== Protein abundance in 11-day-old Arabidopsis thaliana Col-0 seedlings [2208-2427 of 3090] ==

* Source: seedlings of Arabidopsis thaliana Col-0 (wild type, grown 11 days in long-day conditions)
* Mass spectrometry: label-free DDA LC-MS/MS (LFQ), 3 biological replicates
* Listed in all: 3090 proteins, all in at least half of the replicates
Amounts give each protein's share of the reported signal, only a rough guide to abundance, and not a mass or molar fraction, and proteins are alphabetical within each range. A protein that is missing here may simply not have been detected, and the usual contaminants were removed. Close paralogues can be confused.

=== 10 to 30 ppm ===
{"id": "AAE5", "name": "Probable acyl-activating enzyme 5, peroxisomal"}
{"id": "ABCB25", "name": "ABC transporter B family member 25, mitochondrial"}
{"id": "ABCC1", "name": "ABC transporter C family member 1"}
{"id": "ACP2", "name": "Acyl carrier protein 2, chloroplastic"}
{"id": "ADNT1", "name": "Mitochondrial adenine nucleotide transporter ADNT1"}
{"id": "AGAL1", "name": "Alpha-galactosidase 1"}
{"id": "AGD9", "name": "Probable ADP-ribosylation factor GTPase-activating protein AGD9"}
{"id": "AKR4C10", "name": "Aldo-keto reductase family 4 member C10"}
{"id": "ARGAH1", "name": "Arginase 1, mitochondrial"}
{"id": "ARP4", "name": "Actin-related protein 4"}
{"id": "AT1G02816", "name": "Protein of unknown function, DUF538"}
{"id": "At1g04430", "name": "Probable methyltransferase PMT8"}
{"id": "At1g07040", "name": "2-oxoadipate dioxygenase/decarboxylase, chloroplastic"}
{"id": "AT1G10590", "name": "Nucleic acid-binding, OB-fold-like protein"}
{"id": "At1g16790", "name": "ribosomal protein-related"}
{"id": "At1g31730", "name": "AP-4 complex subunit epsilon"}
{"id": "At1g43690", "name": "ubiquitin interaction motif-containing protein"}
{"id": "At1g60420", "name": "Probable nucleoredoxin 1"}
{"id": "AT1G65270", "name": "unknown protein"}
{"id": "At1g66530", "name": "Arginine--tRNA ligase, cytoplasmic"}
{"id": "AT1G70570", "name": "anthranilate phosphoribosyltransferase, putative"}
{"id": "AT2G04690", "name": "Pyridoxamine 5-phosphate oxidase family protein"}
{"id": "At2g30170", "name": "Probable protein phosphatase 2C 26"}
{"id": "At2g33220/MEE4", "name": "NADH dehydrogenase [ubiquinone] 1 alpha subcomplex subunit 13-B"}
{"id": "AT2G34560", "name": "P-loop containing nucleoside triphosphate hydrolases superfamily protein"}
{"id": "At2g35800", "name": "mitochondrial substrate carrier family protein"}
{"id": "AT2G35830", "name": "unknown protein"}
{"id": "AT2G37020", "name": "Translin family protein"}
{"id": "At2g37240", "name": "Thioredoxin-like protein AAED1, chloroplastic"}
{"id": "AT2G39670", "name": "Radical SAM superfamily protein"}
{"id": "At3g04650", "name": "FAD/NAD(P)-binding oxidoreductase family protein"}
{"id": "At3g07230", "name": "wound-responsive protein-related"}
{"id": "At3g08943", "name": "ARM repeat superfamily protein"}
{"id": "AT3G28300.1", "name": "Protein of unknown function (DUF677)"}
{"id": "At3g48140", "name": "B12D protein"}
{"id": "At3g50270", "name": "HXXXD-type acyl-transferase family protein"}
{"id": "At3g56290", "name": "unknown protein"}
{"id": "AT3G61540.1", "name": "alpha/beta-Hydrolases superfamily protein"}
{"id": "At4g02340", "name": "alpha/beta-Hydrolases superfamily protein"}
{"id": "At4g08520/At1g60970", "name": "Coatomer subunit zeta-3"}
{"id": "At4g23730", "name": "Galactose mutarotase-like superfamily protein"}
{"id": "AT4G24350", "name": "Phosphorylase superfamily protein"}
{"id": "At4g32285/At2g25430", "name": "Probable clathrin assembly protein At4g32285"}
{"id": "At4g33500", "name": "Probable protein phosphatase 2C 62"}
{"id": "At4g35850", "name": "Pentatricopeptide repeat-containing protein At4g35850, mitochondrial"}
{"id": "At4g36750", "name": "Probable NAD(P)H dehydrogenase (quinone) FQR1-like 2"}
{"id": "AT4G38810.2", "name": "Calcium-binding EF-hand family protein"}
{"id": "At5g04885", "name": "Glycosyl hydrolase family protein"}
{"id": "At5g11900", "name": "Translation initiation factor SUI1 family protein"}
{"id": "At5g16450", "name": "Putative 4-hydroxy-4-methyl-2-oxoglutarate aldolase 2"}
{"id": "At5g18400", "name": "Anamorsin homolog"}
{"id": "AT5G20160", "name": "Ribosomal protein L7Ae/L30e/S12e/Gadd45 family protein"}
{"id": "At5g24710", "name": "Transducin/WD40 repeat-like superfamily protein"}
{"id": "At5g27390", "name": "Mog1/PsbP/DUF1795-like photosystem II reaction center PsbP family protein"}
{"id": "At5g37475", "name": "Translation initiation factor eIF3 subunit"}
{"id": "AT5G37780.1", "name": "calmodulin 1"}
{"id": "AT5G44500", "name": "Small nuclear ribonucleoprotein family protein"}
{"id": "At5g45950", "name": "GDSL esterase/lipase At5g45950"}
{"id": "AT5G57170", "name": "Tautomerase/MIF superfamily protein"}
{"id": "At5g61970", "name": "signal recognition particle-related / SRP-related"}
{"id": "At5g64270", "name": "splicing factor, putative"}
{"id": "ATAB2", "name": "Protein TAB2 homolog, chloroplastic"}
{"id": "ATX1", "name": "Copper transport protein ATX1"}
{"id": "BGLU26", "name": "Beta-glucosidase 26, peroxisomal"}
{"id": "CHI3", "name": "Probable chalcone--flavanone isomerase 3"}
{"id": "CPSF160", "name": "Cleavage and polyadenylation specificity factor subunit 1"}
{"id": "CSN3", "name": "COP9 signalosome complex subunit 3"}
{"id": "CYC1-2", "name": "Cytochrome c1 2, heme protein, mitochondrial"}
{"id": "CYP19-2", "name": "Peptidyl-prolyl cis-trans isomerase CYP19-2"}
{"id": "ECR1", "name": "NEDD8-activating enzyme E1 catalytic subunit"}
{"id": "EMB2731", "name": "ER membrane protein complex subunit 8/9 homolog"}
{"id": "ERD15", "name": "Protein EARLY RESPONSIVE TO DEHYDRATION 15"}
{"id": "FAP3", "name": "Fatty-acid-binding protein 3, chloroplastic"}
{"id": "FDC1", "name": "Ferredoxin C 1, chloroplastic"}
{"id": "FKBP20-2", "name": "Peptidyl-prolyl cis-trans isomerase FKBP20-2, chloroplastic"}
{"id": "FLK", "name": "Flowering locus K homology domain"}
{"id": "FPS2", "name": "Farnesyl pyrophosphate synthase 2"}
{"id": "FTSHI4", "name": "Probable inactive ATP-dependent zinc metalloprotease FTSHI 4, chloroplastic"}
{"id": "FTSZ2-2", "name": "Cell division protein FtsZ homolog 2-2, chloroplastic"}
{"id": "FUC95A", "name": "Alpha-L-fucosidase 2"}
{"id": "GAMMACA3", "name": "Gamma carbonic anhydrase 3, mitochondrial"}
{"id": "GLX2-4", "name": "Probable hydroxyacylglutathione hydrolase 2, chloroplastic"}
{"id": "HDT3", "name": "Histone deacetylase HDT3"}
{"id": "HEXO3", "name": "Beta-hexosaminidase 3"}
{"id": "HGO", "name": "Homogentisate 1,2-dioxygenase"}
{"id": "HMGB4", "name": "High mobility group B protein 4"}
{"id": "HST", "name": "Shikimate O-hydroxycinnamoyltransferase"}
{"id": "IF3-4", "name": "Translation initiation factor IF3-4, chloroplastic"}
{"id": "JAL5", "name": "Jacalin-related lectin 5"}
{"id": "KAT5", "name": "3-ketoacyl-CoA thiolase 5, peroxisomal"}
{"id": "KDSA1", "name": "2-dehydro-3-deoxyphosphooctonate aldolase 1"}
{"id": "KEA3", "name": "K(+) efflux antiporter 3, chloroplastic"}
{"id": "LACS1", "name": "Long chain acyl-CoA synthetase 1"}
{"id": "LKHA4", "name": "Leucine aminopeptidase"}
{"id": "LSF2", "name": "Phosphoglucan phosphatase LSF2, chloroplastic"}
{"id": "LSM7", "name": "Sm-like protein LSM7"}
{"id": "MKK2", "name": "Mitogen-activated protein kinase kinase 2"}
{"id": "MTN1", "name": "5'-methylthioadenosine nucleosidase"}
{"id": "NCA1", "name": "Protein NCA1"}
{"id": "NOL", "name": "Chlorophyll(ide) b reductase NOL, chloroplastic"}
{"id": "NPF2.10", "name": "Protein NRT1/ PTR FAMILY 2.10"}
{"id": "NRPB2", "name": "DNA-directed RNA polymerase II subunit 2"}
{"id": "NUDT19", "name": "Nudix hydrolase 19, chloroplastic"}
{"id": "NUP50A", "name": "Nuclear pore complex protein NUP50A"}
{"id": "OST3B", "name": "Probable dolichyl-diphosphooligosaccharide--protein glycosyltransferase subunit 3B"}
{"id": "OTU2", "name": "OVARIAN TUMOR DOMAIN-containing deubiquitinating enzyme 2"}
{"id": "PAD2", "name": "Proteasome subunit alpha type-7-B"}
{"id": "PANK2", "name": "Pantothenate kinase 2"}
{"id": "PAP13", "name": "Probable plastid-lipid-associated protein 13, chloroplastic"}
{"id": "PBC1", "name": "Proteasome subunit beta type-3-A"}
{"id": "PFD5", "name": "Prefoldin subunit 5"}
{"id": "PFP-ALPHA2", "name": "Pyrophosphate--fructose 6-phosphate 1-phosphotransferase subunit alpha 2"}
{"id": "PGRL1B", "name": "PGR5-like protein 1B, chloroplastic"}
{"id": "PP2AB1", "name": "Serine/threonine protein phosphatase 2A 55 kDa regulatory subunit B alpha isoform"}
{"id": "PRMT11", "name": "Protein arginine N-methyltransferase 1.1"}
{"id": "PROC1", "name": "Pyrroline-5-carboxylate reductase"}
{"id": "PSA2", "name": "Protein PHOTOSYSTEM I ASSEMBLY 2, chloroplastic"}
{"id": "PTEN2A", "name": "Phosphatidylinositol 3,4,5-trisphosphate 3-phosphatase and protein-tyrosine-phosphatase PTEN2A"}
{"id": "PUX10", "name": "Plant UBX domain-containing protein 10"}
{"id": "PYL1", "name": "Abscisic acid receptor PYL1"}
{"id": "PYR4", "name": "Dihydroorotase, mitochondrial"}
{"id": "RABF2B/RABF2A", "name": "Ras-related protein RABF2b"}
{"id": "RAD23C", "name": "Ubiquitin receptor RAD23c"}
{"id": "RH3", "name": "DEAD-box ATP-dependent RNA helicase 3, chloroplastic"}
{"id": "RLP51", "name": "Receptor-like protein 51"}
{"id": "RPP1C", "name": "Large ribosomal subunit protein P1y"}
{"id": "S-ACP-DES5", "name": "Stearoyl-[acyl-carrier-protein] 9-desaturase 5, chloroplastic"}
{"id": "SAD2", "name": "Importin beta-like SAD2"}
{"id": "SCL30A", "name": "Serine/arginine-rich SC35-like splicing factor SCL30A"}
{"id": "SEC13A", "name": "Protein transport protein SEC13 homolog A"}
{"id": "SPR1", "name": "Protein SPIRAL1"}
{"id": "SRK2B/SRK2A/SRK2E/…", "name": "Serine/threonine-protein kinase SRK2B"}
{"id": "STY46/STY8/STY17", "name": "Serine/threonine-protein kinase STY46"}
{"id": "SUMO1", "name": "Small ubiquitin-related modifier 1"}
{"id": "SUMO2", "name": "Small ubiquitin-related modifier 2"}
{"id": "SYP22", "name": "Syntaxin-22"}
{"id": "TATC", "name": "Sec-independent protein translocase protein TATC, chloroplastic"}
{"id": "TH1", "name": "Thiamine biosynthetic bifunctional enzyme TH1, chloroplastic"}
{"id": "TIC100", "name": "Protein TIC 100"}
{"id": "U2AF65A", "name": "Splicing factor U2af large subunit A"}
{"id": "UEV1C", "name": "Ubiquitin-conjugating enzyme E2 variant 1C"}
{"id": "UEV1D", "name": "Ubiquitin-conjugating enzyme E2 variant 1D"}
{"id": "UGT78D1", "name": "Flavonol-3-O-rhamnosyltransferase"}
{"id": "YIP4B", "name": "Protein YIP4b"}

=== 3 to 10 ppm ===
{"symbol": "ACT11", "protein_name": "Actin-11"}
{"symbol": "AGD5", "protein_name": "ADP-ribosylation factor GTPase-activating protein AGD5"}
{"symbol": "AGO1", "protein_name": "Protein argonaute 1"}
{"symbol": "AGO4", "protein_name": "Protein argonaute 4"}
{"symbol": "AK2", "protein_name": "Aspartokinase 2, chloroplastic"}
{"symbol": "ALY3", "protein_name": "THO complex subunit 4C"}
{"symbol": "ALY4", "protein_name": "THO complex subunit 4D"}
{"symbol": "AOC2", "protein_name": "Allene oxide cyclase 2, chloroplastic"}
{"symbol": "APR2", "protein_name": "5'-adenylylsulfate reductase 2, chloroplastic"}
{"symbol": "At1g04850", "protein_name": "ubiquitin-associated (UBA)/TS-N domain-containing protein"}
{"symbol": "At1g05350", "protein_name": "Ubiquitin-like modifier-activating enzyme 5"}
{"symbol": "AT1G06460.1", "protein_name": "alpha-crystallin domain 32.1"}
{"symbol": "AT1G21630", "protein_name": "Calcium-binding EF hand family protein"}
{"symbol": "At1g44920", "protein_name": "unknown protein"}
{"symbol": "At1g66100", "protein_name": "Probable thionin-2.4"}
{"symbol": "AT2G25670", "protein_name": "BEST Arabidopsis thaliana protein match is: copper ion binding (TAIR:AT4G32610.1)"}
{"symbol": "At2g44230", "protein_name": "Plant protein of unknown function (DUF946)"}
{"symbol": "At3g03980", "protein_name": "NADPH-dependent aldehyde reductase-like protein, chloroplastic"}
{"symbol": "AT3G07720.1", "protein_name": "Galactose oxidase/kelch repeat superfamily protein"}
{"symbol": "At4g18440", "protein_name": "L-Aspartase-like family protein"}
{"symbol": "At4g24330", "protein_name": "Protein of unknown function (DUF1682)"}
{"symbol": "At4g28780", "protein_name": "GDSL esterase/lipase At4g28780"}
{"symbol": "AT4G36530", "protein_name": "alpha/beta-Hydrolases superfamily protein"}
{"symbol": "AT5G01010", "protein_name": "EXPRESSED IN: 23 plant structures"}
{"symbol": "At5g15910", "protein_name": "NAD(P)-binding Rossmann-fold superfamily protein"}
{"symbol": "AVPL1", "protein_name": "Pyrophosphate-energized membrane proton pump 2"}
{"symbol": "BPG2", "protein_name": "GTP-binding protein BRASSINAZOLE INSENSITIVE PALE GREEN 2, chloroplastic"}
{"symbol": "CB5-A", "protein_name": "Cytochrome b5 isoform A"}
{"symbol": "CCB3", "protein_name": "Protein COFACTOR ASSEMBLY OF COMPLEX C SUBUNIT B CCB3, chloroplastic"}
{"symbol": "CDKA-1", "protein_name": "Cyclin-dependent kinase A-1"}
{"symbol": "CFIS2", "protein_name": "Pre-mRNA cleavage factor Im 25 kDa subunit 2"}
{"symbol": "CIPK26", "protein_name": "CBL-interacting serine/threonine-protein kinase 26"}
{"symbol": "CLH1", "protein_name": "Chlorophyllase-1"}
{"symbol": "CRTISO", "protein_name": "Prolycopene isomerase, chloroplastic"}
{"symbol": "DCL", "protein_name": "Protein DCL homolog, chloroplastic"}
{"symbol": "ERF1-2", "protein_name": "Eukaryotic peptide chain release factor subunit 1-2"}
{"symbol": "ERF1-3", "protein_name": "Eukaryotic peptide chain release factor subunit 1-3"}
{"symbol": "GGCT2;3", "protein_name": "Gamma-glutamylcyclotransferase 2-3"}
{"symbol": "GSTU27", "protein_name": "Glutathione S-transferase U27"}
{"symbol": "HIR2", "protein_name": "Hypersensitive-induced response protein 2"}
{"symbol": "HIT4", "protein_name": "Protein HEAT INTOLERANT 4"}
{"symbol": "HMGB5", "protein_name": "High mobility group B protein 5"}
{"symbol": "IDH6", "protein_name": "Isocitrate dehydrogenase [NAD] catalytic subunit 6, mitochondrial"}
{"symbol": "IMPA1", "protein_name": "Importin subunit alpha-1"}
{"symbol": "IQD32", "protein_name": "Protein IQ-DOMAIN 32"}
{"symbol": "LON1", "protein_name": "Lon protease homolog 1, mitochondrial"}
{"symbol": "LRR-RLK", "protein_name": "Probable leucine-rich repeat receptor-like serine/threonine-protein kinase At3g14840"}
{"symbol": "MDH2", "protein_name": "Malate dehydrogenase 2, cytoplasmic"}
{"symbol": "MEE40", "protein_name": "Pentatricopeptide repeat-containing protein At3g53700, chloroplastic"}
{"symbol": "OPR3", "protein_name": "12-oxophytodienoate reductase 3"}
{"symbol": "OPT3", "protein_name": "Oligopeptide transporter 3"}
{"symbol": "PAL3", "protein_name": "Phenylalanine ammonia-lyase 3"}
{"symbol": "PCS1", "protein_name": "Glutathione gamma-glutamylcysteinyltransferase 1"}
{"symbol": "PDIL1-3", "protein_name": "Protein disulfide isomerase-like 1-3"}
{"symbol": "PER31", "protein_name": "Peroxidase 31"}
{"symbol": "PHT4;4", "protein_name": "Ascorbate transporter, chloroplastic"}
{"symbol": "PIRL4", "protein_name": "Plant intracellular Ras-group-related LRR protein 4"}
{"symbol": "PLR1", "protein_name": "Pyridoxal reductase, chloroplastic"}
{"symbol": "PSL5", "protein_name": "Probable glucan 1,3-alpha-glucosidase"}
{"symbol": "PUMPKIN", "protein_name": "Uridylate kinase PUMPKIN, chloroplastic"}
{"symbol": "QCR6-1", "protein_name": "Cytochrome b-c1 complex subunit 6-1, mitochondrial"}
{"symbol": "RBP45A", "protein_name": "Polyadenylate-binding protein RBP45A"}
{"symbol": "RFS2", "protein_name": "Probable galactinol--sucrose galactosyltransferase 2"}
{"symbol": "RPL18AC", "protein_name": "Large ribosomal subunit protein eL20x"}
{"symbol": "RSZ22A", "protein_name": "Serine/arginine-rich splicing factor RSZ22A"}
{"symbol": "RTNLB4", "protein_name": "Reticulon-like protein B4"}
{"symbol": "SCAMP4", "protein_name": "Secretory carrier-associated membrane protein 4"}
{"symbol": "SCPL24", "protein_name": "Serine carboxypeptidase 24"}
{"symbol": "SCPL42", "protein_name": "Serine carboxypeptidase-like 42"}
{"symbol": "SEC13B", "protein_name": "Protein transport protein SEC13 homolog B"}
{"symbol": "SOT12", "protein_name": "Cytosolic sulfotransferase 12"}
{"symbol": "STL2P", "protein_name": "SEC12-like protein 2"}
{"symbol": "STN8", "protein_name": "Serine/threonine-protein kinase STN8, chloroplastic"}
{"symbol": "TOM20-2", "protein_name": "Mitochondrial import receptor subunit TOM20-2"}
{"symbol": "UGT84A3", "protein_name": "UDP-glycosyltransferase 84A3"}
{"symbol": "VPS26B/VPS26A", "protein_name": "Vacuolar protein sorting-associated protein 26B"}